**MXAN_0869 Triacylglycerol lipase, Myxococcus xanthus**

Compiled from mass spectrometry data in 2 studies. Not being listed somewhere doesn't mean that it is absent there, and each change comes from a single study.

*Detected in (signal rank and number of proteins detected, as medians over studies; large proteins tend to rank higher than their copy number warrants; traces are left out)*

cultured cells: rank 2900 of 4300 (1 study)

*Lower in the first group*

ddiA deletion vs wild type, in exponentially growing suspension cultures of Myxococcus xanthus DK1622 in CTT medium: quantified only in WT untreated (n=4)
ddiA deletion vs wild type, both treated with mitomycin C for 5 h, in exponentially growing suspension cultures of Myxococcus xanthus DK1622 in CTT medium: quantified only in WT MMC 5 h (n=4)